== ach1, Acetyl-CoA hydrolase, Schizosaccharomyces pombe [Q9UUJ9] ==

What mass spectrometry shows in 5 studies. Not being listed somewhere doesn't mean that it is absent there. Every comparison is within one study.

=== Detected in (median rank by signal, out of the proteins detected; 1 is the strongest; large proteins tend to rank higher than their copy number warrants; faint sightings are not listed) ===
  cultured cells — #890 of 2400 (4 studies, 700 to 1100)

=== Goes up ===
  phosphate-free medium for 8 h vs before starvation [Schizosaccharomyces pombe whole-cell lysates]: 1.7x
  phosphate-free medium for 12 h vs before starvation [Schizosaccharomyces pombe whole-cell lysates]: 2.1x
  phosphate-free medium for 24 h vs before starvation [Schizosaccharomyces pombe whole-cell lysates]: 3.6x